**Vitis vinifera VIT_16s0100g00300 (Enoyl reductase (ER) domain-containing protein)**

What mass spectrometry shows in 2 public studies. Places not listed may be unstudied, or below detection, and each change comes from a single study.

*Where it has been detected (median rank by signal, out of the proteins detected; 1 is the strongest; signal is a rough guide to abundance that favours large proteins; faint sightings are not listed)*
• berry skin — #320 of 1000 (1 study)
• berry skin (Vitis vinifera with Vitis berlandieri with Vitis riparia) — #470 of 1000 (1 study)
• berry skin (Vitis vinifera with Vitis labrusca) — #480 of 820 (1 study)
• berry mesocarp — #760 of 1400 (1 study)

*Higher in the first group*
• veraison vs pre-veraison, in berry mesocarp of Niagara Rosada grapevine: 2.9× (n=3)
• post-veraison vs pre-veraison, in berry mesocarp of Niagara Rosada grapevine: 3.3× (n=3)